UDP-glucuronosyltransferase (ugt5c3) in Danio rerio [A3KPS8]

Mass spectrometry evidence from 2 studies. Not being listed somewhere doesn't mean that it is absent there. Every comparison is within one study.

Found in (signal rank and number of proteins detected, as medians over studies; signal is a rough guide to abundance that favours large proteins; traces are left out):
liver: #780 of 5200 (1 study)
PAC2 cells: #930 of 6400 (1 study)

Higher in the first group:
day 28 (late stationary phase) vs day 4 (early exponential phase) [zebrafish PAC2 embryonic cell line cultured cells]: 2.3x (n=3)
day 18 (early stationary phase) vs day 7 (mid-exponential phase) [zebrafish PAC2 embryonic cell line cultured cells]: 1.6x (n=3)